== Small polar metabolites in peptide-activated mouse OT-1 CD8+ T cells after 48 hours (positive-ion LC-MS) ==

CD8+ T cells were purified from the spleens of OT-1 mice, whose T cell receptor recognises the ovalbumin peptide SIINFEKL. The cells were activated with this peptide and IL-2 for 48 hours in RPMI medium, then viable cells were enriched on a Ficoll gradient and pelleted. These are the untreated control cells from a study of DFMO, a drug that blocks ornithine decarboxylase, the first step in polyamine synthesis.

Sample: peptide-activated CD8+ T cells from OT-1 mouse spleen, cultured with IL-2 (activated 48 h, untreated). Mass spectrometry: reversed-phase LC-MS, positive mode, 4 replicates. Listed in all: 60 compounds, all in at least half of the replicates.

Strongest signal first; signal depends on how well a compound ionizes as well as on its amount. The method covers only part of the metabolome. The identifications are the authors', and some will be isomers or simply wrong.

• Arginine
• Proline
• Leucine
• Glutamine
• Choline
• Phenylalanine
• Threonine or Homoserine
• Aspartic acid
• Isoleucine
• Methionine sulfoxide
• Serine
• Lysine
• Asparagine
• Alanine or Sarcosine
• Putrescine
• Tryptophan
• Histidine
• Phosphate
• Phosphocholine
• Pyroglutamic acid
• Glycine
• Methionine
• Taurine
• Spermine
• Glycerophosphocholine
• 5-Aminolevulinic acid
• N-Formylkynurenine
• Citrulline
• Hexose
• CMP
• Ornithine
• 5-Hydroxy-N-formylkynurenine
• N-Acetylputrescine
• N-Acetylleucine
• Cystine
• Hexose phosphate
• Hexose 6-phosphate
• N6,N6,N6-Trimethyllysine
• Glucosamine or Mannosamine
• Disaccharide
• N-Formyl-5-hydroxykynurenamine
• Pentitol
• Ribose
• Pantothenic acid
• N-Acetylneuraminic acid
• S-Adenosylmethionine
• Guanidoacetic acid
• Cysteic acid
• Methylhistidine
• N-Acetylhexosamine
• Cysteinesulfinic acid
• Carnosine
• Hexitol
• Cysteine
• Leucylproline
• Ribulose 5-phosphate
• N-alpha-Acetyllysine
• Kynurenine
• Cytidine 2',3'-cyclic phosphate
• Glucosamine 6-phosphate

Free amino acids dominate the top of the list, led by arginine, proline, leucine and glutamine. Several of these are abundant in RPMI medium, and the cells were washed only once, so part of the signal may come from the culture medium. The polyamine pathway is represented by ornithine, putrescine, N-acetylputrescine and spermine, all of which were detected.